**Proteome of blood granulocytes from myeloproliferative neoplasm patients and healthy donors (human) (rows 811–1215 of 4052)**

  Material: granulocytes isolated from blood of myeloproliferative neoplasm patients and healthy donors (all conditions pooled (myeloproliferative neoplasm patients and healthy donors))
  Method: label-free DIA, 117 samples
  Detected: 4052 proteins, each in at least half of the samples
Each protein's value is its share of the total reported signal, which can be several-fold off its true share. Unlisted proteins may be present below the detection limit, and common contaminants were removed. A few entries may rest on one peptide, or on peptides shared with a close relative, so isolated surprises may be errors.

| Gene name | Description | Amount (%) |
| --- | --- | --- |
| TTR | Transthyretin | 0.017 |
| TMX1 | Thioredoxin-related transmembrane protein 1 | 0.017 |
| RALB | Ras-related protein Ral-B | 0.017 |
| CNDP2 | Cytosolic non-specific dipeptidase | 0.017 |
| TBC1D10C | Carabin | 0.017 |
| ARHGAP25 | Rho GTPase-activating protein 25 | 0.017 |
| FGD3 | FYVE, RhoGEF and PH domain-containing protein 3 | 0.017 |
| NIBAN1 | Protein Niban 1 | 0.017 |
| KCTD12 | BTB/POZ domain-containing protein KCTD12 | 0.017 |
| ECH1 | Delta(3,5)-Delta(2,4)-dienoyl-CoA isomerase, mitochondrial | 0.017 |
| CLEC5A | C-type lectin domain family 5 member A | 0.017 |
| GLUD1 | Glutamate dehydrogenase 1, mitochondrial | 0.017 |
| MBOAT7 | Membrane-bound acylglycerophosphatidylinositol O-acyltransferase MBOAT7 | 0.017 |
| HSD17B11 | Estradiol 17-beta-dehydrogenase 11 | 0.017 |
| BRI3BP | BRI3-binding protein | 0.017 |
| ACAP1 | Arf-GAP with coiled-coil, ANK repeat and PH domain-containing protein 1 | 0.017 |
| PPP3CA | Protein phosphatase 3 catalytic subunit alpha | 0.017 |
| HCK | Tyrosine-protein kinase HCK | 0.017 |
| C11orf54 | Ester hydrolase C11orf54 | 0.017 |
| FH | Fumarate hydratase, mitochondrial | 0.017 |
| GALNS | N-acetylgalactosamine-6-sulfatase | 0.017 |
| APBB1IP | Amyloid beta A4 precursor protein-binding family B member 1-interacting protein | 0.017 |
| GART | Trifunctional purine biosynthetic protein adenosine-3 | 0.017 |
| SH3KBP1 | SH3 domain-containing kinase-binding protein 1 | 0.017 |
| FBXO7 | F-box only protein 7 | 0.017 |
| RTN4 | Reticulon-4 | 0.017 |
| ARHGAP4 | Rho GTPase-activating protein 4 | 0.017 |
| ADSL | Adenylosuccinate lyase | 0.017 |
| SEPTIN2 | Septin-2 | 0.017 |
| PIK3AP1 | Phosphoinositide 3-kinase adapter protein 1 | 0.017 |
| MLEC | Malectin | 0.017 |
| UBE2V2 | Ubiquitin-conjugating enzyme E2 variant 2 | 0.016 |
| RPS14 | Small ribosomal subunit protein uS11 | 0.016 |
| PSMC3 | 26S proteasome regulatory subunit 6A | 0.016 |
| SYNE1 | Nesprin-1 | 0.016 |
| CNPY3 | Protein canopy homolog 3 | 0.016 |
| SPTB | Spectrin beta chain, erythrocytic | 0.016 |
| SLC16A3 | Monocarboxylate transporter 4 | 0.016 |
| HMGB2 | High mobility group protein B2 | 0.016 |
| NMI | N-myc-interactor | 0.016 |
| AIF1 | Allograft inflammatory factor 1 | 0.016 |
| PML | Protein PML | 0.016 |
| RAB13 | Ras-related protein Rab-13 | 0.016 |
| OTULINL | Inactive ubiquitin thioesterase OTULINL | 0.016 |
| HSPE1 | 10 kDa heat shock protein, mitochondrial | 0.016 |
| ILF3 | Interleukin enhancer-binding factor 3 | 0.016 |
| SLC15A4 | Solute carrier family 15 member 4 | 0.016 |
| EZR | Ezrin | 0.016 |
| BID | BH3-interacting domain death agonist | 0.016 |
| OTUB1 | Ubiquitin thioesterase OTUB1 | 0.016 |
| METTL7A |  | 0.016 |
| TAGLN2 | Transgelin-2 | 0.016 |
| MFSD1 | Lysosomal dipeptide transporter MFSD1 | 0.016 |
| STK38 | Serine/threonine-protein kinase 38 | 0.016 |
| PSMB10 | Proteasome subunit beta type-10 | 0.016 |
| CNN2 | Calponin-2 | 0.016 |
| TMEM167A | Protein kish-A | 0.016 |
| CCAR2 | Cell cycle and apoptosis regulator protein 2 | 0.016 |
| S1PR4 | Sphingosine 1-phosphate receptor 4 | 0.016 |
| ARL8A | ADP-ribosylation factor-like protein 8A | 0.016 |
| ATP6V1C1 | V-type proton ATPase subunit C 1 | 0.016 |
| ACP1 | Low molecular weight phosphotyrosine protein phosphatase | 0.016 |
| RPS2 | Small ribosomal subunit protein uS5 | 0.015 |
| LSM1 | U6 snRNA-associated Sm-like protein LSm1 | 0.015 |
| RPL14 | Large ribosomal subunit protein eL14 | 0.015 |
| PTGES3 | Prostaglandin E synthase 3 | 0.015 |
| COQ6 | Ubiquinone biosynthesis monooxygenase COQ6, mitochondrial | 0.015 |
| ABR | Active breakpoint cluster region-related protein | 0.015 |
| ARPC5 | Actin-related protein 2/3 complex subunit 5 | 0.015 |
| TEKT2 | Tektin-2 | 0.015 |
| LILRB2 | Leukocyte immunoglobulin-like receptor subfamily B member 2 | 0.015 |
| GALK2 | N-acetylgalactosamine kinase | 0.015 |
| PRPSAP2 | Phosphoribosyl pyrophosphate synthase-associated protein 2 | 0.015 |
| PSMC5 | 26S proteasome regulatory subunit 8 | 0.015 |
| SRP9 | Signal recognition particle 9 kDa protein | 0.015 |
| FCER1G | High affinity immunoglobulin epsilon receptor subunit gamma | 0.015 |
| FABP5 | Fatty acid-binding protein 5 | 0.015 |
| BSG | Basigin | 0.015 |
| SSRP1 | FACT complex subunit SSRP1 | 0.015 |
| RABIF | Guanine nucleotide exchange factor MSS4 | 0.015 |
| COMMD2 | COMM domain-containing protein 2 | 0.015 |
| ADGRE5 | Adhesion G protein-coupled receptor E5 | 0.015 |
| PSMB7 | Proteasome subunit beta type-7 | 0.015 |
| NSFL1C | NSFL1 cofactor p47 | 0.015 |
| HADH | Hydroxyacyl-coenzyme A dehydrogenase, mitochondrial | 0.015 |
| ITPRIP | Inositol 1,4,5-trisphosphate receptor-interacting protein | 0.015 |
| POR | NADPH--cytochrome P450 reductase | 0.015 |
| TECR | Very-long-chain enoyl-CoA reductase | 0.015 |
| TUBB4A | Tubulin beta-4A chain | 0.015 |
| DPYD | Dihydropyrimidine dehydrogenase [NADP(+)] | 0.015 |
| PDHA1 | Pyruvate dehydrogenase E1 component subunit alpha, somatic form, mitochondrial | 0.015 |
| PSMD5 | 26S proteasome non-ATPase regulatory subunit 5 | 0.015 |
| TSNAX | Translin-associated protein X | 0.015 |
| GRK6 | G protein-coupled receptor kinase 6 | 0.015 |
| RPL23A | Large ribosomal subunit protein uL23 | 0.015 |
| DCTN2 | Dynactin subunit 2 | 0.015 |
| AGPS | Alkyldihydroxyacetonephosphate synthase, peroxisomal | 0.015 |
| ARHGAP18 | Rho GTPase-activating protein 18 | 0.015 |
| RPS15A | Small ribosomal subunit protein uS8 | 0.015 |
| TMEM43 | Transmembrane protein 43 | 0.015 |
| COPS5 | COP9 signalosome complex subunit 5 | 0.015 |
| DCTN3 | Dynactin subunit 3 | 0.015 |
| SPN | Leukosialin | 0.015 |
| DERA | Deoxyribose-phosphate aldolase | 0.015 |
| FER1L5 | Fer-1-like protein 5 | 0.015 |
| RUFY1 | RUN and FYVE domain-containing protein 1 | 0.015 |
| AIFM1 | Apoptosis-inducing factor 1, mitochondrial | 0.015 |
| NT5C2 | Cytosolic purine 5'-nucleotidase | 0.015 |
| IRF3 | Interferon regulatory factor 3 | 0.015 |
| IGKC | Immunoglobulin kappa constant | 0.015 |
| CRLF3 | Cytokine receptor-like factor 3 | 0.015 |
| DNAJC9 | DnaJ homolog subfamily C member 9 | 0.015 |
| ATIC | Bifunctional purine biosynthesis protein ATIC | 0.015 |
| PAICS | Bifunctional phosphoribosylaminoimidazole carboxylase/phosphoribosylaminoimidazole succinocarboxamide synthetase | 0.015 |
| FES | Tyrosine-protein kinase Fes/Fps | 0.015 |
| ACAP2 | Arf-GAP with coiled-coil, ANK repeat and PH domain-containing protein 2 | 0.015 |
| LAMTOR3 | Ragulator complex protein LAMTOR3 | 0.015 |
| DCXR | L-xylulose reductase | 0.015 |
| TPP2 | Tripeptidyl-peptidase 2 | 0.015 |
| ATP1A1 | Sodium/potassium-transporting ATPase subunit alpha-1 | 0.015 |
| ENOPH1 | Enolase-phosphatase E1 | 0.015 |
| MPST | 3-mercaptopyruvate sulfurtransferase | 0.015 |
| VNN2 | Pantetheine hydrolase VNN2 | 0.015 |
| SNRPD2 | Small nuclear ribonucleoprotein Sm D2 | 0.015 |
| ALDH9A1 | 4-trimethylaminobutyraldehyde dehydrogenase | 0.015 |
| USP39 | Ubiquitin carboxyl-terminal hydrolase 39 | 0.015 |
| PSMC1 | 26S proteasome regulatory subunit 4 | 0.015 |
| RPE | Ribulose-phosphate 3-epimerase | 0.015 |
| XPOT | Exportin-T | 0.015 |
| APOA1 | Apolipoprotein A-I | 0.015 |
| H6PD | GDH/6PGL endoplasmic bifunctional protein | 0.015 |
| ATL3 | Atlastin-3 | 0.015 |
| SNRPA1 | U2 small nuclear ribonucleoprotein A' | 0.015 |
| PPP6C | Serine/threonine-protein phosphatase 6 catalytic subunit | 0.015 |
| PPM1F | Protein phosphatase 1F | 0.014 |
| KBTBD11 | Kelch repeat and BTB domain-containing protein 11 | 0.014 |
| SEC13 | Protein SEC13 homolog | 0.014 |
| NADSYN1 | Glutamine-dependent NAD(+) synthetase | 0.014 |
| TF | Serotransferrin | 0.014 |
| ACAA2 | 3-ketoacyl-CoA thiolase, mitochondrial | 0.014 |
| DDX1 | ATP-dependent RNA helicase DDX1 | 0.014 |
| NONO | Non-POU domain-containing octamer-binding protein | 0.014 |
| APPL1 | DCC-interacting protein 13-alpha | 0.014 |
| NDUFS8 | NADH dehydrogenase [ubiquinone] iron-sulfur protein 8, mitochondrial | 0.014 |
| KHSRP | Far upstream element-binding protein 2 | 0.014 |
| UQCRC2 | Cytochrome b-c1 complex subunit 2, mitochondrial | 0.014 |
| PTPN12 | Tyrosine-protein phosphatase non-receptor type 12 | 0.014 |
| DCTN1 | Dynactin subunit 1 | 0.014 |
| RPS3A | Small ribosomal subunit protein eS1 | 0.014 |
| CD101 | Immunoglobulin superfamily member 2 | 0.014 |
| CYB5R1 | NADH-cytochrome b5 reductase 1 | 0.014 |
| PPIF | Peptidyl-prolyl cis-trans isomerase F, mitochondrial | 0.014 |
| LAP3 | Cytosol aminopeptidase | 0.014 |
| MYO1E | Unconventional myosin-Ie | 0.014 |
| EIF2S2 | Eukaryotic translation initiation factor 2 subunit 2 | 0.014 |
| PPP6R1 | Serine/threonine-protein phosphatase 6 regulatory subunit 1 | 0.014 |
| DPP7 | Dipeptidyl peptidase 2 | 0.014 |
| DNM1L | Dynamin-1-like protein | 0.014 |
| BDH1 | D-beta-hydroxybutyrate dehydrogenase, mitochondrial | 0.014 |
| RCSD1 | CapZ-interacting protein | 0.014 |
| SIRPA | Tyrosine-protein phosphatase non-receptor type substrate 1 | 0.014 |
| VNN1 | Pantetheinase | 0.014 |
| IL16 | Pro-interleukin-16 | 0.014 |
| GOT2 | Aspartate aminotransferase, mitochondrial | 0.014 |
| SEPTIN9 | Septin-9 | 0.014 |
| SCAMP2 | Secretory carrier-associated membrane protein 2 | 0.014 |
| ABHD14B | Putative protein-lysine deacylase ABHD14B | 0.014 |
| H1-3 | Histone H1.3 | 0.014 |
| SASH3 | SAM and SH3 domain-containing protein 3 | 0.014 |
| H3-3A | Histone H3.3 | 0.014 |
| DNAJB11 | DnaJ homolog subfamily B member 11 | 0.014 |
| SEC22B | Vesicle-trafficking protein SEC22b | 0.014 |
| DARS2 | Aspartate--tRNA ligase, mitochondrial | 0.014 |
| EEF1E1 | Eukaryotic translation elongation factor 1 epsilon-1 | 0.014 |
| S100A11 | Protein S100-A11 | 0.014 |
| RAB43 | Ras-related protein Rab-43 | 0.014 |
| VARS1 | Valine--tRNA ligase | 0.014 |
| PCBP2 | Poly(rC)-binding protein 2 | 0.014 |
| IMPDH1 | Inosine-5'-monophosphate dehydrogenase 1 | 0.014 |
| FARSA | Phenylalanine--tRNA ligase alpha subunit | 0.014 |
| TOM1 | Target of Myb1 membrane trafficking protein | 0.014 |
| LRG1 | Leucine-rich alpha-2-glycoprotein | 0.014 |
| CIAO2A | Cytosolic iron-sulfur assembly component 2A | 0.014 |
| RAB5A | Ras-related protein Rab-5A | 0.014 |
| GPS1 | COP9 signalosome complex subunit 1 | 0.014 |
| SRI | Sorcin | 0.014 |
| PLP2 | Proteolipid protein 2 | 0.014 |
| MAPRE1 | Microtubule-associated protein RP/EB family member 1 | 0.014 |
| PSMD7 | 26S proteasome non-ATPase regulatory subunit 7 | 0.014 |
| UBE2I | SUMO-conjugating enzyme UBC9 | 0.014 |
| AGTPBP1 | Cytosolic carboxypeptidase 1 | 0.014 |
| WASHC5 | WASH complex subunit 5 | 0.014 |
| ATP5MJ | ATP synthase F(0) complex subunit j, mitochondrial | 0.014 |
| HDHD2 | Haloacid dehalogenase-like hydrolase domain-containing protein 2 | 0.014 |
| AMPD2 | AMP deaminase 2 | 0.014 |
| MAP2K3 | Dual specificity mitogen-activated protein kinase kinase 3 | 0.014 |
| PRDX1 | Peroxiredoxin-1 | 0.014 |
| RAB3D | Ras-related protein Rab-3D | 0.013 |
| CBFB | Core-binding factor subunit beta | 0.013 |
| TMCO6 | Transmembrane and coiled-coil domain-containing protein 6 | 0.013 |
| ERLIN2 | Erlin-2 | 0.013 |
| WIPF1 | WAS/WASL-interacting protein family member 1 | 0.013 |
| LAMTOR4 | Ragulator complex protein LAMTOR4 | 0.013 |
| AHSA1 | Activator of 90 kDa heat shock protein ATPase homolog 1 | 0.013 |
| PHKA2 | Phosphorylase b kinase regulatory subunit alpha, liver isoform | 0.013 |
| ACTR1A | Alpha-centractin | 0.013 |
| RPS28 | Small ribosomal subunit protein eS28 | 0.013 |
| RPA3 | Replication protein A 14 kDa subunit | 0.013 |
| TMBIM6 | Bax inhibitor 1 | 0.013 |
| RPL22 | Large ribosomal subunit protein eL22 | 0.013 |
| GSTK1 | Glutathione S-transferase kappa 1 | 0.013 |
| HNRNPH1 | Heterogeneous nuclear ribonucleoprotein H | 0.013 |
| PDHB | Pyruvate dehydrogenase E1 component subunit beta, mitochondrial | 0.013 |
| RAB31 | Ras-related protein Rab-31 | 0.013 |
| AP1G2 | AP-1 complex subunit gamma-like 2 | 0.013 |
| TBCB | Tubulin-folding cofactor B | 0.013 |
| ATP5MF | ATP synthase F(0) complex subunit f, mitochondrial | 0.013 |
| GOLT1B | Vesicle transport protein GOT1B | 0.013 |
| PFDN4 | Prefoldin subunit 4 | 0.013 |
| HNRNPA3 | Heterogeneous nuclear ribonucleoprotein A3 | 0.013 |
| XPNPEP1 | Xaa-Pro aminopeptidase 1 | 0.013 |
| CCT2 | T-complex protein 1 subunit beta | 0.013 |
| RHEB | GTP-binding protein Rheb | 0.013 |
| PRKACA | cAMP-dependent protein kinase catalytic subunit alpha | 0.013 |
| TNFAIP2 | Tumor necrosis factor alpha-induced protein 2 | 0.013 |
| NDUFA4 | Cytochrome c oxidase subunit NDUFA4 | 0.013 |
| GBP2 | Guanylate-binding protein 2 | 0.013 |
| AKR1A1 | Aldo-keto reductase family 1 member A1 | 0.013 |
| SRGN | Serglycin | 0.013 |
| EPHX1 | Epoxide hydrolase 1 | 0.013 |
| CDIPT | CDP-diacylglycerol--inositol 3-phosphatidyltransferase | 0.013 |
| ELOB | Elongin-B | 0.013 |
| CUL3 | Cullin-3 | 0.013 |
| COX7C | Cytochrome c oxidase subunit 7C, mitochondrial | 0.013 |
| SIGLEC5 | Sialic acid-binding Ig-like lectin 5 | 0.013 |
| F11R | Junctional adhesion molecule A | 0.013 |
| TRAPPC3 | Trafficking protein particle complex subunit 3 | 0.013 |
| TMEM179B | Transmembrane protein 179B | 0.013 |
| SCAMP4 | Secretory carrier-associated membrane protein 4 | 0.013 |
| H3C15 | Histone H3.2 | 0.013 |
| GLYR1 | Cytokine-like nuclear factor N-PAC | 0.013 |
| EMILIN2 | EMILIN-2 | 0.013 |
| IL18 | Interleukin-18 | 0.013 |
| PSMD9 | 26S proteasome non-ATPase regulatory subunit 9 | 0.013 |
| SCP2 | Sterol carrier protein 2 | 0.013 |
| FCGR3A | Low affinity immunoglobulin gamma Fc region receptor III-A | 0.013 |
| RER1 | Protein RER1 | 0.013 |
| SNX5 | Sorting nexin-5 | 0.013 |
| DLST | Dihydrolipoyllysine-residue succinyltransferase component of 2-oxoglutarate dehydrogenase complex, mitochondrial | 0.013 |
| MLKL | Mixed lineage kinase domain-like protein | 0.013 |
| QARS1 | Glutamine--tRNA ligase | 0.013 |
| ALYREF | THO complex subunit 4 | 0.013 |
| ADK | Adenosine kinase | 0.013 |
| PFKFB2 | 6-phosphofructo-2-kinase/fructose-2,6-bisphosphatase 2 | 0.013 |
| CD93 | Complement component C1q receptor | 0.013 |
| MANBA | Beta-mannosidase | 0.013 |
| UBR4 | E3 ubiquitin-protein ligase UBR4 | 0.013 |
| PDIA4 | Protein disulfide-isomerase A4 | 0.013 |
| SUPT16H | FACT complex subunit SPT16 | 0.013 |
| ELAVL1 | ELAV-like protein 1 | 0.013 |
| FARSB | Phenylalanine--tRNA ligase beta subunit | 0.013 |
| PRKAA1 | 5'-AMP-activated protein kinase catalytic subunit alpha-1 | 0.013 |
| MTPN | Myotrophin | 0.013 |
| RASGRP4 | RAS guanyl-releasing protein 4 | 0.013 |
| IMMT | MICOS complex subunit MIC60 | 0.013 |
| NAXE | NAD(P)H-hydrate epimerase | 0.013 |
| VPS16 | Vacuolar protein sorting-associated protein 16 homolog | 0.012 |
| VDAC2 | Non-selective voltage-gated ion channel VDAC2 | 0.012 |
| ANKLE2 | Ankyrin repeat and LEM domain-containing protein 2 | 0.012 |
| DPM1 | Dolichol-phosphate mannosyltransferase subunit 1 | 0.012 |
| S100A6 | Protein S100-A6 | 0.012 |
| RPL6 | Large ribosomal subunit protein eL6 | 0.012 |
| SDHB | Succinate dehydrogenase [ubiquinone] iron-sulfur subunit, mitochondrial | 0.012 |
| ELMO2 | Engulfment and cell motility protein 2 | 0.012 |
| CAST | Calpastatin | 0.012 |
| NARS1 | Asparagine--tRNA ligase, cytoplasmic | 0.012 |
| TPT1 | Translationally-controlled tumor protein | 0.012 |
| EIF4A3 | Eukaryotic initiation factor 4A-III | 0.012 |
| ATP11B | Phospholipid-transporting ATPase IF | 0.012 |
| TMBIM1 | Protein lifeguard 3 | 0.012 |
| SH3GL1 | Endophilin-A2 | 0.012 |
| UBA7 | Ubiquitin-like modifier-activating enzyme 7 | 0.012 |
| NUDT4 | Diphosphoinositol polyphosphate phosphohydrolase 2 | 0.012 |
| SPCS2 | Signal peptidase complex subunit 2 | 0.012 |
| SRSF7 | Serine/arginine-rich splicing factor 7 | 0.012 |
| STAM2 | Signal transducing adapter molecule 2 | 0.012 |
| ACAT2 | Acetyl-CoA acetyltransferase, cytosolic | 0.012 |
| SNRNP40 | U5 small nuclear ribonucleoprotein 40 kDa protein | 0.012 |
| RAB6A | Ras-related protein Rab-6A | 0.012 |
| LMAN2 | Vesicular integral-membrane protein VIP36 | 0.012 |
| TBCA | Tubulin-specific chaperone A | 0.012 |
| MAPK9 | Mitogen-activated protein kinase 9 | 0.012 |
| PPA1 | Inorganic pyrophosphatase | 0.012 |
| CHP1 | Calcineurin B homologous protein 1 | 0.012 |
| TXNRD1 | Thioredoxin reductase 1, cytoplasmic | 0.012 |
| SMC3 | Structural maintenance of chromosomes protein 3 | 0.012 |
| SYK | Tyrosine-protein kinase SYK | 0.012 |
| PAFAH1B1 | Platelet-activating factor acetylhydrolase IB subunit beta | 0.012 |
| MIEN1 | Migration and invasion enhancer 1 | 0.012 |
| TRAPPC1 | Trafficking protein particle complex subunit 1 | 0.012 |
| MPP1 | 55 kDa erythrocyte membrane protein | 0.012 |
| FKBP15 | FK506-binding protein 15 | 0.012 |
| FIBP | Acidic fibroblast growth factor intracellular-binding protein | 0.012 |
| XPO1 | Exportin-1 | 0.012 |
| HCLS1 | Hematopoietic lineage cell-specific protein | 0.012 |
| DNM3 | Dynamin-3 | 0.012 |
| CTSA | Lysosomal protective protein | 0.012 |
| PPA2 | Inorganic pyrophosphatase 2, mitochondrial | 0.012 |
| MT-CYB | Cytochrome b | 0.012 |
| MAGT1 | Dolichyl-diphosphooligosaccharide--protein glycosyltransferase subunit MAGT1 | 0.012 |
| BPGM | Bisphosphoglycerate mutase | 0.012 |
| TRA2A | Transformer-2 protein homolog alpha | 0.012 |
| RPS20 | Small ribosomal subunit protein uS10 | 0.012 |
| PCBD1 | Pterin-4-alpha-carbinolamine dehydratase | 0.012 |
| CSNK2A1 | Casein kinase II subunit alpha | 0.012 |
| ASL | Argininosuccinate lyase | 0.012 |
| ACAA1 | 3-ketoacyl-CoA thiolase, peroxisomal | 0.012 |
| HCFC1 | Host cell factor 1 | 0.012 |
| HARS1 | Histidine--tRNA ligase, cytoplasmic | 0.012 |
| SORD | Sorbitol dehydrogenase | 0.012 |
| UBA3 | NEDD8-activating enzyme E1 catalytic subunit | 0.012 |
| PHKG2 | Phosphorylase b kinase gamma catalytic chain, liver/testis isoform | 0.012 |
| TMX4 | Thioredoxin-related transmembrane protein 4 | 0.012 |
| TMCO1 | Calcium load-activated calcium channel | 0.012 |
| PPP4C | Serine/threonine-protein phosphatase 4 catalytic subunit | 0.012 |
| MYH16 | Putative uncharacterized protein MYH16 | 0.012 |
| LSM7 | U6 snRNA-associated Sm-like protein LSm7 | 0.012 |
| HSPD1 | 60 kDa heat shock protein, mitochondrial | 0.012 |
| DYNC1LI1 | Cytoplasmic dynein 1 light intermediate chain 1 | 0.012 |
| RPL5 | Large ribosomal subunit protein uL18 | 0.012 |
| ETFA | Electron transfer flavoprotein subunit alpha, mitochondrial | 0.012 |
| PGP | Glycerol-3-phosphate phosphatase | 0.012 |
| ITGAL | Integrin alpha-L | 0.012 |
| EHD4 | EH domain-containing protein 4 | 0.012 |
| DNPH1 | 5-hydroxymethyl-dUMP N-hydrolase | 0.012 |
| ALDH16A1 | Aldehyde dehydrogenase family 16 member A1 | 0.012 |
| HNRNPD | Heterogeneous nuclear ribonucleoprotein D0 | 0.012 |
| FNTA | Protein farnesyltransferase/geranylgeranyltransferase type-1 subunit alpha | 0.012 |
| CISD2 | CDGSH iron-sulfur domain-containing protein 2 | 0.012 |
| IST1 | IST1 homolog | 0.012 |
| TRIM25 | E3 ubiquitin/ISG15 ligase TRIM25 | 0.012 |
| SELENOF | Selenoprotein F | 0.012 |
| SYNGR1 | Synaptogyrin-1 | 0.012 |
| SERPINA5 | Plasma serine protease inhibitor | 0.012 |
| EIF5A | Eukaryotic translation initiation factor 5A-1 | 0.012 |
| CFP | Properdin | 0.012 |
| TST | Thiosulfate sulfurtransferase | 0.012 |
| SNU13 | NHP2-like protein 1 | 0.012 |
| MYDGF | Myeloid-derived growth factor | 0.012 |
| SCFD1 | Sec1 family domain-containing protein 1 | 0.011 |
| AP1S2 | AP-1 complex subunit sigma-2 | 0.011 |
| APOBEC3G | DNA dC->dU-editing enzyme APOBEC-3G | 0.011 |
| NEK9 | Serine/threonine-protein kinase Nek9 | 0.011 |
| MAPK1 | Mitogen-activated protein kinase 1 | 0.011 |
| RECQL | ATP-dependent DNA helicase Q1 | 0.011 |
| FGB | Fibrinogen beta chain | 0.011 |
| AP3D1 | AP-3 complex subunit delta-1 | 0.011 |
| UROD | Uroporphyrinogen decarboxylase | 0.011 |
| ADRM1 | Proteasomal ubiquitin receptor ADRM1 | 0.011 |
| NDUFB1 | NADH dehydrogenase [ubiquinone] 1 beta subcomplex subunit 1 | 0.011 |
| TP53I3 | Quinone oxidoreductase PIG3 | 0.011 |
| COPB1 | Coatomer subunit beta | 0.011 |
| DLD | Dihydrolipoyl dehydrogenase, mitochondrial | 0.011 |
| ACADM | Medium-chain specific acyl-CoA dehydrogenase, mitochondrial | 0.011 |
| BPNT1 | 3'(2'),5'-bisphosphate nucleotidase 1 | 0.011 |
| VPS35L | VPS35 endosomal protein-sorting factor-like | 0.011 |
| LRRFIP1 | Leucine-rich repeat flightless-interacting protein 1 | 0.011 |
| CLEC4D | C-type lectin domain family 4 member D | 0.011 |
| CD55 | Complement decay-accelerating factor | 0.011 |
| FTH1 | Ferritin heavy chain | 0.011 |
| HNRNPA1 | Heterogeneous nuclear ribonucleoprotein A1 | 0.011 |
| STEAP4 | Metalloreductase STEAP4 | 0.011 |
| EIF3I | Eukaryotic translation initiation factor 3 subunit I | 0.011 |
| DDX39B | Spliceosome RNA helicase DDX39B | 0.011 |
| TBXAS1 | Thromboxane-A synthase | 0.011 |
| PPCS | Phosphopantothenate--cysteine ligase | 0.011 |
| ARL6IP5 | PRA1 family protein 3 | 0.011 |
| SYTL1 | Synaptotagmin-like protein 1 | 0.011 |
| SND1 | Staphylococcal nuclease domain-containing protein 1 | 0.011 |
| RPS11 | Small ribosomal subunit protein uS17 | 0.011 |
| CZIB | CXXC motif containing zinc binding protein | 0.011 |
| BLVRB | Flavin reductase (NADPH) | 0.011 |
| H1-0 | Histone H1.0 | 0.011 |
| FKBP1A | Peptidyl-prolyl cis-trans isomerase FKBP1A | 0.011 |
| FCGR2A | Low affinity immunoglobulin gamma Fc region receptor II-a | 0.011 |
| SERPINB9 | Serpin B9 | 0.011 |
| HLA-H | Putative HLA class I histocompatibility antigen, alpha chain H | 0.011 |
| IFI16 | Gamma-interferon-inducible protein 16 | 0.011 |
| SPG21 | Maspardin | 0.011 |
| ITPA | Inosine triphosphate pyrophosphatase | 0.011 |
| ABI1 | Abl interactor 1 | 0.011 |
| NIPSNAP2 | Protein NipSnap homolog 2 | 0.011 |
| TMEM258 | Dolichyl-diphosphooligosaccharide--protein glycosyltransferase subunit TMEM258 | 0.011 |
| GNA13 | Guanine nucleotide-binding protein subunit alpha-13 | 0.011 |
| VPS25 | Vacuolar protein-sorting-associated protein 25 | 0.011 |
| ARL6IP6 | ADP-ribosylation factor-like protein 6-interacting protein 6 | 0.011 |
| RALA | Ras-related protein Ral-A | 0.011 |
| SUCLG2 | Succinate--CoA ligase [GDP-forming] subunit beta, mitochondrial | 0.011 |
| IRAK3 | Interleukin-1 receptor-associated kinase 3 | 0.011 |
| PPBP | Platelet basic protein | 0.011 |
| EXOC2 | Exocyst complex component 2 | 0.011 |
| BOLA2 | BolA-like protein 2 | 0.011 |
| ESYT2 | Extended synaptotagmin-2 | 0.011 |
| PKN1 | Serine/threonine-protein kinase N1 | 0.011 |
| HSPA6 | Heat shock 70 kDa protein 6 | 0.011 |